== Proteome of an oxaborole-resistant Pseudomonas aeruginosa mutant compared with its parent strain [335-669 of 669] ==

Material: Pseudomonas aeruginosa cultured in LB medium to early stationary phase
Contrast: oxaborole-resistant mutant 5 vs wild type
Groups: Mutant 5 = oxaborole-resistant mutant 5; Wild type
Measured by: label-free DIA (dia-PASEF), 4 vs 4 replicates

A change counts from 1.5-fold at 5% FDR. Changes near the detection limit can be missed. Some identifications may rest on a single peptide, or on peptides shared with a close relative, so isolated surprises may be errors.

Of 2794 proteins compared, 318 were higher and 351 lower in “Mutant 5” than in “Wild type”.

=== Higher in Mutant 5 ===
gene_name	description	fold	replicates_agreeing	q
folA	Dihydrofolate reductase	1.9×	4/4	0.01
PA1206	DUF1857 family protein	1.9×	4/4	0.007
PA1626	Probable major facilitator superfamily (MFS) transporter	1.9×	4/4	0.05
PA0622	Probable bacteriophage protein	1.9×	4/4	0.0008
PA0448	Probable transcriptional regulator	1.9×	4/4	0.001
PA2956	Radical SAM core domain-containing protein	1.9×	4/4	0.003
PA1608	Probable chemotaxis transducer	1.9×	4/4	0.03
PA5005	Probable carbamoyl transferase	1.9×	4/4	0.0006
nrdB	Ribonucleoside-diphosphate reductase subunit beta	1.9×	4/4	0.003
PA3469	Bacterial bifunctional deaminase-reductase C-terminal domain-containing protein	1.9×	4/4	0.03
PA0317	FAD-binding PCMH-type domain-containing protein	1.9×	4/4	0.009
PA3262	Peptidyl-prolyl cis-trans isomerase	1.9×	4/4	0.0006
iscA	Iron-binding protein IscA	1.9×	4/4	0.04
PA1088	Methyltransferase domain-containing protein	1.8×	4/4	0.003
PA3753	Uncharacterized protein PA3753	1.8×	4/4	0.0009
rsmA	Ribosomal RNA small subunit methyltransferase A	1.8×	4/4	0.01
PA5270	Solute-binding protein family 3/N-terminal domain-containing protein	1.8×	4/4	0.02
PA4880	Bacterioferritin	1.8×	4/4	0.003
PA0507	Probable acyl-CoA dehydrogenase	1.8×	4/4	0.005
cbrB	Two-component response regulator CbrB	1.8×	4/4	0.0008
ubiD	3-octaprenyl-4-hydroxybenzoate carboxy-lyase	1.8×	4/4	0.002
PA4372	Imelysin-like domain-containing protein	1.8×	4/4	0.001
PA0123	Probable transcriptional regulator	1.8×	4/4	0.02
PA4475	CN hydrolase domain-containing protein	1.8×	4/4	0.004
PA3789	PepSY domain-containing protein	1.8×	4/4	0.003
PA1293	Strictosidine synthase conserved region domain-containing protein	1.8×	4/4	0.01
ccmF	Cytochrome c-type biogenesis protein CcmF	1.8×	4/4	0.0007
tusC	Protein TusC homolog	1.8×	4/4	0.009
pal	Peptidoglycan-associated lipoprotein	1.8×	4/4	0.0005
PA3675	DUF4197 domain-containing protein	1.8×	4/4	0.02
PA3233	Cyclic nucleotide-binding/CBS domain-containing protein	1.8×	4/4	0.01
estX	EstX	1.8×	4/4	0.01
glpD	Glycerol-3-phosphate dehydrogenase	1.8×	4/4	0.0007
PA2601	Probable transcriptional regulator	1.8×	4/4	0.04
pyrB	Aspartate carbamoyltransferase catalytic subunit	1.8×	4/4	0.004
PA1680	Serine aminopeptidase S33 domain-containing protein	1.8×	4/4	0.03
rpmI	Large ribosomal subunit protein bL35	1.8×	4/4	0.006
waaG	UDP-glucose:(Heptosyl) LPS alpha 1,3-glucosyltransferase WaaG	1.8×	4/4	0.001
waaF	lipopolysaccharide heptosyltransferase II	1.7×	4/4	0.003
PA0339	NRDE family protein	1.7×	4/4	0.03
PA4717	Neutral zinc metallopeptidase	1.7×	4/4	0.03
PA0117	Probable short chain dehydrogenase	1.7×	4/4	0.008
psd	Phosphatidylserine decarboxylase proenzyme	1.7×	4/4	0.005
ccmE	Cytochrome c-type biogenesis protein CcmE	1.7×	4/4	0.0005
PA3886	TIGR01459 family HAD-type hydrolase	1.7×	4/4	0.004
PA4169	Rrf2 family transcriptional regulator	1.7×	4/4	0.04
nalD	NalD	1.7×	4/4	0.006
PA4395	Cyclic di-GMP-binding protein PA4395	1.7×	4/4	0.0008
PA5186	Probable iron-containing alcohol dehydrogenase	1.7×	4/4	0.03
PA3533	Glutaredoxin	1.7×	4/4	0.004
rplP	Large ribosomal subunit protein uL16	1.7×	4/4	0.003
tal	Transaldolase	1.7×	4/4	0.002
murI	Glutamate racemase	1.7×	4/4	0.02
PA1890	Probable glutathione S-transferase	1.7×	4/4	0.007
PA5470	Probable peptide chain release factor	1.7×	4/4	0.02
mreB	Cell shape-determining protein MreB	1.7×	4/4	0.004
PA3958	Endonuclease/exonuclease/phosphatase domain-containing protein	1.7×	4/4	0.003
PA3836	ABC transporter substrate-binding protein	1.7×	4/4	0.02
fpvR	FpvR	1.7×	4/4	0.02
PA3758	Probable N-acetylglucosamine-6-phosphate deacetylase	1.7×	4/4	0.05
pyrG	CTP synthase	1.7×	4/4	0.0008
PA2477	Probable thiol:disulfide interchange protein	1.7×	4/4	0.02
PA4180	Probable acetolactate synthase large subunit	1.7×	4/4	0.0005
pchD	Pyochelin synthase PchD	1.7×	4/4	0.005
gap	Glyceraldehyde-3-phosphate dehydrogenase	1.7×	4/4	0.003
adhC	S-(hydroxymethyl)glutathione dehydrogenase	1.7×	4/4	0.0004
PA5445	Probable coenzyme A transferase	1.6×	4/4	0.006
birA	Bifunctional ligase/repressor BirA	1.6×	4/4	0.02
PA3614	MBL fold metallo-hydrolase	1.6×	4/4	0.003
aspC	Aspartate aminotransferase	1.6×	4/4	0.001
fliO	Flagellar protein FliO	1.6×	4/4	0.04
pchE	Pyochelin synthetase PchE	1.6×	4/4	0.003
PA1096	Flagellar protein FliT	1.6×	4/4	0.02
speD	S-adenosylmethionine decarboxylase proenzyme	1.6×	4/4	0.02
pchF	Pyochelin synthetase PchF	1.6×	4/4	0.007
PA3859	Carboxylesterase	1.6×	4/4	0.01
PA4657	Renalase	1.6×	4/4	0.003
nirS	Nitrite reductase	1.6×	4/4	0.0003
PA3852	GST N-terminal domain-containing protein	1.6×	4/4	0.004
PA3613	Xylulose 5-phosphate/Fructose 6-phosphate phosphoketolase N-terminal domain-containing protein	1.6×	4/4	0.001
fruA	protein-N(pi)-phosphohistidine--D-fructose phosphotransferase	1.6×	4/4	0.03
migA	Alpha-1,6-rhamnosyltransferase MigA	1.6×	4/4	0.03
PA0128	Alkylphosphonate utilization protein	1.6×	4/4	0.005
sseA	Probable 3-mercaptopyruvate sulfurtransferase	1.6×	4/4	0.003
folM	Dihydromonapterin reductase	1.6×	4/4	0.003
PA4955	HDOD domain-containing protein	1.6×	4/4	0.04
PA0793	2-methylaconitate cis-trans isomerase PrpF	1.6×	4/4	0.005
PA4506	Probable ATP-binding component of ABC dipeptide transporter	1.6×	4/4	0.003
fabF1	3-oxoacyl-[acyl-carrier-protein] synthase 2	1.6×	4/4	0.005
PA1807	Probable ATP-binding component of ABC transporter	1.6×	4/4	0.002
PA0537	LemA family protein	1.6×	4/4	0.006
PA4899	Probable aldehyde dehydrogenase	1.6×	4/4	0.01
nuoL	NADH-quinone oxidoreductase subunit L	1.6×	4/4	0.01
gltA	Citrate synthase	1.6×	4/4	0.001
PA4787	Probable transcriptional regulator	1.6×	4/4	0.0008
PA1140	Cupin type-2 domain-containing protein	1.6×	4/4	0.003
PA0769	DUF4845 domain-containing protein	1.6×	4/4	0.03
nusG	Transcription termination/antitermination protein NusG	1.6×	4/4	0.004
sucB	Dihydrolipoyllysine-residue succinyltransferase component of 2-oxoglutarate dehydrogenase complex	1.6×	4/4	0.002
thrB	Homoserine kinase	1.6×	4/4	0.05
kdsB	3-deoxy-manno-octulosonate cytidylyltransferase	1.6×	4/4	0.001
murG	UDP-N-acetylglucosamine--N-acetylmuramyl-(pentapeptide) pyrophosphoryl-undecaprenol N-acetylglucosamine transferase	1.6×	4/4	0.0005
greA	Transcription elongation factor GreA	1.6×	4/4	0.002
thiO	Glycine oxidase	1.6×	4/4	0.02
bifA	cyclic-guanylate-specific phosphodiesterase	1.6×	4/4	0.008
cysK	Cysteine synthase	1.6×	4/4	0.003
soxR	Redox-sensitive transcriptional activator SoxR	1.6×	4/4	0.03
PA1759	Probable transcriptional regulator	1.6×	4/4	0.01
PA0225	Probable transcriptional regulator	1.6×	4/4	0.02
PA3660	Probable sodium/hydrogen antiporter	1.6×	4/4	0.03
ccoP2	Cbb3-type cytochrome c oxidase subunit	1.6×	4/4	0.02
pepA	Cytosol aminopeptidase	1.6×	4/4	0.0004
sdaA	L-serine dehydratase	1.5×	4/4	0.007
PA1203	Peroxiredoxin	1.5×	4/4	0.04
rpsO	Small ribosomal subunit protein uS15	1.5×	4/4	0.006
PA0400	Probable cystathionine gamma-lyase	1.5×	4/4	0.0005
nuoB	NADH-quinone oxidoreductase subunit B	1.5×	4/4	0.003
PA0449	HotDog ACOT-type domain-containing protein	1.5×	4/4	0.008
sdhA	Succinate dehydrogenase flavoprotein subunit	1.5×	4/4	0.0003
PA3047	Probable D-alanyl-D-alanine carboxypeptidase	1.5×	4/4	0.006
PA4974	Probable outer membrane protein	1.5×	4/4	0.005
sspA	Stringent starvation protein A	1.5×	4/4	0.02
murF	UDP-N-acetylmuramoyl-tripeptide--D-alanyl-D-alanine ligase	1.5×	4/4	0.008
PA4388	DUF2470 domain-containing protein	1.5×	4/4	0.003
ratA	Ribosome association toxin RatA	1.5×	4/4	0.03
PA3027	Probable transcriptional regulator	1.5×	4/4	0.03
gcvT	Aminomethyltransferase	1.5×	4/4	0.002
mtgA	Biosynthetic peptidoglycan transglycosylase	1.5×	4/4	0.009
PA5432	Probable acetyltransferase	1.5×	4/4	0.02
hisD	Histidinol dehydrogenase	1.5×	4/4	0.0005
mutL	DNA mismatch repair protein MutL	1.5×	4/4	0.0008
rplD	Large ribosomal subunit protein uL4	1.5×	4/4	0.002
folC	tetrahydrofolate synthase	1.5×	4/4	0.004
PA1549	Probable cation-transporting P-type ATPase	1.5×	4/4	0.03
hisH1	Imidazole glycerol phosphate synthase subunit HisH 1	1.5×	4/4	0.004
argS	Arginine--tRNA ligase	1.5×	4/4	0.0008

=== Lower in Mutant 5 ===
gene	name	fold	replicates_agreeing	q
lhpL	Bifunctional trans-3-hydroxy-L-proline dehydratase/2-epimerase	2.1×	2/2	0.01
mcpB	Methyl-accepting chemotaxis protein McpB	2.1×	4/4	0.0005
PA2134	DUF4142 domain-containing protein	2.1×	4/4	0.02
PA2135	Probable transporter	2.1×	4/4	0.006
ampDh3	N-acetylmuramoyl-L-alanine amidase	2.1×	4/4	0.0002
glgE	Alpha-1,4-glucan:maltose-1-phosphate maltosyltransferase	2.1×	4/4	0.0008
pqsB	2-heptyl-4(1H)-quinolone synthase subunit PqsB	2×	4/4	0.0007
wspC	Probable biofilm formation methyltransferase WspC	2×	4/4	0.0004
PA4642	Aminopeptidase	2×	4/4	0.009
PA4913	Amino acid binding protein	2×	4/4	0.004
rpoS	RNA polymerase sigma factor RpoS	2×	4/4	0.001
liuA	Isovaleryl-CoA dehydrogenase, mitochondrial	2×	4/4	0.0001
PA0012	PilZ domain-containing protein	2×	2/2	0.02
PA0547	Probable transcriptional regulator	2×	4/4	0.02
PA4061	Probable thioredoxin	2×	4/4	0.001
PA5333	DUF4870 domain-containing protein	2×	4/4	0.002
PA2329	Probable ATP-binding component of ABC transporter	2×	4/4	0.0005
bioB	Biotin synthase	2×	4/4	0.006
PA2328	ABC transporter substrate-binding protein	2×	4/4	0.0009
cobH	Precorrin-8X methylmutase	2×	3/3	0.008
dhcB	3-oxoadipate CoA-transferase	2×	4/4	0.0003
rbsB	D-ribose/D-allose-binding protein	2×	4/4	0.002
PA3922	Uncharacterized protein PA3922	2×	4/4	0.001
PA4058	Lipoprotein	2×	4/4	0.001
PA1662	Probable ClpA/B-type protease	2×	4/4	0.0001
PA1791	Band 7 domain-containing protein	2×	4/4	0.01
parR	Two-component response regulator, ParR	2×	4/4	0.006
PA3825	cyclic-guanylate-specific phosphodiesterase	2×	4/4	0.01
PA1941	Cytochrome c domain-containing protein	2×	4/4	0.001
phzS	5-methylphenazine-1-carboxylate 1-monooxygenase	2×	4/4	0.0001
mmsB	3-hydroxyisobutyrate dehydrogenase	1.9×	4/4	0.008
PA5459	Methyltransferase type 11 domain-containing protein	1.9×	3/3	0.02
oprG	Outer membrane protein OprG	1.9×	4/4	0.003
kefB	Glutathione-regulated potassium-efflux system protein KefB	1.9×	4/4	0.006
PA4853	Putative Fis-like DNA-binding protein	1.9×	4/4	0.03
PA3211	Intermembrane phospholipid transport system permease protein MlaE	1.9×	4/4	0.03
PA5220	Uncharacterized protein	1.9×	4/4	0.002
katE	Catalase HPII	1.9×	4/4	0.02
PA1728	Regulator of ribonuclease activity B domain-containing protein	1.9×	4/4	0.003
metK	S-adenosylmethionine synthase	1.9×	4/4	0.0002
PA3445	Solute-binding protein family 3/N-terminal domain-containing protein	1.9×	4/4	0.007
iscU	Iron-sulfur cluster assembly scaffold protein IscU	1.9×	4/4	0.01
PA3985	DUF218 domain-containing protein	1.9×	2/2	0.009
eco	Ecotin	1.9×	4/4	0.03
PA3004	S-methyl-5'-thioinosine phosphorylase	1.9×	4/4	0.001
PA2108	Probable decarboxylase	1.9×	2/2	0.05
PA4384	Chromosome partitioning protein ParB	1.9×	4/4	0.001
PA4132	HTH gntR-type domain-containing protein	1.9×	4/4	0.0004
PA0601	Probable two-component response regulator	1.9×	4/4	0.001
pppA	protein-serine/threonine phosphatase	1.9×	4/4	0.005
carA	Carbamoyl phosphate synthase small chain	1.9×	4/4	0.01
hcnB	Hydrogen cyanide synthase subunit HcnB	1.9×	4/4	0.0001
PA5087	Sel1 repeat family protein	1.9×	2/2	0.02
osmC	Osmotically inducible protein OsmC	1.9×	4/4	0.003
PA3678	Probable transcriptional regulator	1.9×	4/4	0.0002
PA3327	Probable non-ribosomal peptide synthetase	1.9×	4/4	6e-05
PA3908	Immunity protein 52 domain-containing protein	1.9×	4/4	0.004
glcC	Transcriptional regulator GlcC	1.9×	4/4	0.02
PA1618	Putative esterase PA1618	1.9×	4/4	0.02
tssC1	Type VI secretion system sheath protein TssC1	1.9×	4/4	0.004
PA1627	Pyruvate dehydrogenase complex repressor	1.9×	4/4	0.002
rbfA	Ribosome-binding factor A	1.9×	4/4	0.0005
PA0236	Probable transcriptional regulator	1.9×	4/4	0.0009
hemD	Uroporphyrinogen-III synthase	1.8×	4/4	0.01
PA1358	PhnB-like domain-containing protein	1.8×	4/4	0.007
PA2713	HTH hxlR-type domain-containing protein	1.8×	4/4	0.008
PA0243	Probable transcriptional regulator	1.8×	4/4	0.01
mmsA	Methylmalonate-semialdehyde dehydrogenase [acylating]	1.8×	4/4	0.005
PA4200	Metallo-beta-lactamase domain-containing protein	1.8×	4/4	0.0003
PA3612	DUF3820 family protein	1.8×	4/4	0.004
tilS	tRNA(Ile)-lysidine synthase	1.8×	4/4	0.001
PA2662	Short-chain dehydrogenase	1.8×	3/3	0.02
cheD	Probable chemoreceptor glutamine deamidase CheD	1.8×	4/4	0.02
sstT	Serine/threonine transporter SstT	1.8×	4/4	0.01
gbuR	GbuR	1.8×	4/4	0.05
cbpA	cAMP-binding protein A	1.8×	4/4	0.002
PA2464	Secreted protein	1.8×	4/4	0.005
PA0586	SpoVR family protein	1.8×	4/4	0.01
pqsH	2-heptyl-3-hydroxy-4(1H)-quinolone synthase	1.8×	4/4	0.0005
brlR	Transcriptional regulator BrlR	1.8×	4/4	0.006
np20	Transcriptional regulator np20	1.8×	4/4	0.002
PA0788	peptidoglycan glycosyltransferase	1.8×	4/4	0.003
murB	UDP-N-acetylenolpyruvoylglucosamine reductase	1.8×	4/4	0.02
wbpX	Glycosyltransferase WbpX	1.8×	4/4	0.007
PA2419	Probable hydrolase	1.8×	4/4	0.009
sdhE	FAD assembly factor SdhE	1.7×	4/4	0.02
PA0269	Carboxymuconolactone decarboxylase-like domain-containing protein	1.7×	4/4	0.0004
PA1335	Probable two-component response regulator	1.7×	4/4	0.006
PA3021	Lysozyme inhibitor LprI N-terminal domain-containing protein	1.7×	4/4	0.02
cpo	Chloroperoxidase	1.7×	4/4	0.04
aguB	N-carbamoylputrescine amidohydrolase	1.7×	4/4	0.002
PA4357	Transcriptional regulator HTH-type FeoC domain-containing protein	1.7×	4/4	0.01
amgR	DNA-binding dual transcriptional regulator OmpR	1.7×	4/4	0.001
PA2152	maltose alpha-D-glucosyltransferase	1.7×	4/4	0.005
PA4394	Small-conductance mechanosensitive channel	1.7×	4/4	0.005
PA1933	Probable hydroxylase large subunit	1.7×	3/3	0.009
PA1228	Uncharacterized protein	1.7×	4/4	0.003
clsA	Cardiolipin synthase A	1.7×	4/4	0.008
PA1063	Uncharacterized protein	1.7×	3/3	0.02
era	GTPase Era	1.7×	4/4	0.001
rimM	Ribosome maturation factor RimM	1.7×	4/4	0.01
PA5158	Probable outer membrane protein	1.7×	4/4	0.005
PA4362	Saccharopine dehydrogenase NADP binding domain-containing protein	1.7×	4/4	0.001
PA4079	Probable dehydrogenase	1.7×	4/4	0.0003
PA4278	SPOR domain-containing protein	1.7×	4/4	0.03
PA3328	Probable FAD-dependent monooxygenase	1.7×	4/4	0.0004
PA0505	Pyrroloquinoline quinone biosynthesis protein PqqE	1.7×	3/3	0.02
PA3329	Phthiocerol/phthiodiolone dimycocerosyl transferase	1.7×	4/4	0.0004
fliM	Flagellar motor switch protein FliM	1.7×	4/4	0.0006
PA3330	Probable short chain dehydrogenase	1.7×	4/4	0.002
PA3833	DNA polymerase III subunit chi	1.7×	4/4	0.009
PA0372	Probable zinc protease	1.7×	4/4	0.006
PA5115	Methyltransferase domain-containing protein	1.7×	4/4	0.008
PA3535	Probable serine protease	1.7×	4/4	0.008
prtR	HTH-type transcriptional regulator PrtR	1.7×	4/4	0.004
PA2705	VWA domain-containing protein	1.7×	4/4	0.02
pqsA	Anthranilate--CoA ligase	1.7×	4/4	0.0005
PA0906	Probable transcriptional regulator	1.7×	4/4	0.006
PA3564	Uncharacterized protein	1.7×	3/3	0.05
phoR	Phosphate regulon sensor protein PhoR	1.7×	4/4	0.008
PA5381	Uncharacterized protein	1.7×	4/4	0.01
cheR2	Chemotaxis protein methyltransferase 2	1.7×	2/2	0.04
PA0078	OmpA-like domain-containing protein	1.7×	4/4	0.003
rnfC	Ion-translocating oxidoreductase complex subunit C	1.7×	4/4	0.002
phaC2	Poly(3-hydroxyalkanoic acid) synthase 2	1.7×	4/4	0.01
PA1896	Uncharacterized protein	1.7×	4/4	0.003
PA1995	MmcQ/YjbR family DNA-binding protein	1.7×	4/4	0.004
PA3419	UPF0162 protein PA3419	1.6×	4/4	0.02
clpV1	AAA+ ATPase ClpV1	1.6×	4/4	0.001
PA3289	3-isopropylmalate dehydratase	1.6×	4/4	0.02
PA4916	Nudix hydrolase domain-containing protein	1.6×	4/4	0.0006
PA0462	Putative ATP-dependent zinc protease domain-containing protein	1.6×	4/4	0.002
flgL	Flagellar hook-associated protein type 3 FlgL	1.6×	4/4	0.02
ftsZ	Cell division protein FtsZ	1.6×	4/4	0.005
PA2127	Phosphoadenosine phosphosulphate reductase domain-containing protein	1.6×	4/4	0.02
xcpV	Type II secretion system protein I	1.6×	4/4	0.03
PA1327	Serine protease	1.6×	4/4	0.02
PA0178	Chemotaxis protein CheA	1.6×	4/4	0.0007
PA2066	DUF218 domain-containing protein	1.6×	3/3	0.04
PA0781	TonB-dependent receptor	1.6×	4/4	0.04
PA3761	N-Acetyl-D-Glucosamine phosphotransferase system transporter	1.6×	4/4	0.01
PA0444	N-carbamoyl-beta-alanine amidohydrolase	1.6×	4/4	0.006
speC	ornithine decarboxylase	1.6×	4/4	0.0004
PA1731	DUF403 domain-containing protein	1.6×	3/3	0.03
PA3785	Copper chaperone PCu(A)C	1.6×	4/4	0.02
PA2033	FAD-binding FR-type domain-containing protein	1.6×	4/4	0.006
ahcY	Adenosylhomocysteinase	1.6×	4/4	0.0005
PA1324	Carboxypeptidase regulatory-like domain-containing protein	1.6×	4/4	0.004
gloA	Lactoylglutathione lyase	1.6×	4/4	0.002
pqqF	Coenzyme PQQ synthesis protein F	1.6×	4/4	0.02
PA4069	dTDP-4-dehydrorhamnose reductase	1.6×	4/4	0.009
PA0588	PrkA AAA domain-containing protein	1.6×	4/4	0.001
ampD	1,6-anhydro-N-acetylmuramyl-L-alanine amidase AmpD	1.6×	4/4	0.008
dctA2	C4-dicarboxylate transport protein 2	1.6×	4/4	0.04
PA3787	M23 family metallopeptidase	1.6×	4/4	0.02
fabD	Malonyl CoA-acyl carrier protein transacylase	1.6×	4/4	0.003
PA3967	Globin family profile domain-containing protein	1.6×	4/4	0.0004
trxB2	Thioredoxin reductase	1.6×	4/4	0.004
phzG1	Probable pyridoxamine 5'-phosphate oxidase	1.6×	4/4	0.004
nalC	NalC	1.6×	4/4	0.02
bauC	Malonate-semialdehyde dehydrogenase	1.6×	4/4	0.009
PA1760	Probable transcriptional regulator	1.6×	4/4	0.001
PA5004	Probable glycosyl transferase	1.6×	4/4	0.01
PA0285	EAL domain-containing protein	1.6×	4/4	0.004
PA3677	Probable Resistance-Nodulation-Cell Division (RND) efflux membrane fusion protein	1.6×	4/4	0.03
nbdA	Cyclic di-GMP phosphodiesterase NbdA	1.6×	4/4	0.01
map	Methionine aminopeptidase	1.6×	4/4	0.009
PA5498	High-affinity zinc uptake system protein ZnuA	1.6×	4/4	0.005
motD	MotD	1.6×	4/4	0.005
PA0940	DUF2024 family protein	1.6×	4/4	0.01
PA3920	Probable metal transporting P-type ATPase	1.6×	4/4	0.004
metF	Methylenetetrahydrofolate reductase	1.6×	4/4	0.002
PA3123	RidA family protein	1.6×	4/4	0.01
PA3023	Probable lipid kinase YegS-like	1.6×	4/4	0.008
kdpB	Potassium-transporting ATPase ATP-binding subunit	1.5×	3/3	0.02
PA3748	HlyC/CorC family transporter	1.5×	4/4	0.02
cpg2	Carboxypeptidase G2	1.5×	4/4	0.01
PA3526	Probable outer membrane protein	1.5×	4/4	0.03
moaA2	GTP 3',8-cyclase 2	1.5×	4/4	0.02
PA4112	histidine kinase	1.5×	4/4	0.005
PA3808	Uncharacterized protein PA3808	1.5×	4/4	0.007
aprF	Alkaline protease secretion protein AprF	1.5×	4/4	0.006
PA2798	Probable two-component response regulator	1.5×	4/4	0.001
PA0388	DUF4426 domain-containing protein	1.5×	4/4	0.003
PA1830	SCP2 domain-containing protein	1.5×	4/4	0.03
PA1745	Lipoprotein	1.5×	4/4	0.04
PA3259	Sel1 repeat family protein	1.5×	4/4	0.009
oprE	Anaerobically-induced outer membrane porin OprE	1.5×	4/4	0.002
PA0007	Cytochrome c domain-containing protein	1.5×	3/3	0.02
PA0578	GatB/YqeY domain-containing protein	1.5×	4/4	0.001
PA0549	Uncharacterized protein	1.5×	4/4	0.02
adk	Adenylate kinase	1.5×	4/4	0.0005
PA4785	Probable acyl-CoA thiolase	1.5×	4/4	0.004
rne	Ribonuclease E	1.5×	4/4	0.0008
spuE	Spermidine-binding periplasmic protein SpuE	1.5×	4/4	0.009
PA4842	DUF2333 family protein	1.5×	4/4	0.0005
bfrB	Bacterioferritin BfrB	1.5×	4/4	0.01
PA4496	Probable binding protein component of ABC transporter	1.5×	4/4	0.03
tmk	Thymidylate kinase	1.5×	4/4	0.02